**Cricetulus griseus I79_004727 – Cysteine-rich protein 2**

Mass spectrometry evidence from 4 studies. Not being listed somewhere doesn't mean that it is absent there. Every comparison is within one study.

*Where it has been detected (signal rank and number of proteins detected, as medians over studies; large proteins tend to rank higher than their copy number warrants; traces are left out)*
• CHO-K1GS cells: no. 390 of 4700 (1 study)
• CHO-K1 cells: no. 720 of 4400 (3 studies, 410 to 1100)

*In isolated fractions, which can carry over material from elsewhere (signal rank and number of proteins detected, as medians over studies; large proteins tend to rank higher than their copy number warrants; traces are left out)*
• CHO cells, subcellular fractions pooled: no. 470 of 4600 (1 study)